## Equus caballus BCS1L, BC1 (ubiquinol-cytochrome c reductase) synthesis-like

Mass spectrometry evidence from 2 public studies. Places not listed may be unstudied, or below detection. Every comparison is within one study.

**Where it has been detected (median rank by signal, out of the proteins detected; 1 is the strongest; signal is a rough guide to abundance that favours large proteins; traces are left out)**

- left ventricle: no. 1400 of 4500 (1 study)
- right ventricle: no. 1500 of 4600 (1 study)
- right atrium: no. 1500 of 4800 (1 study)
- left atrium: no. 1400 of 3500 (2 studies, 1100 to 1600)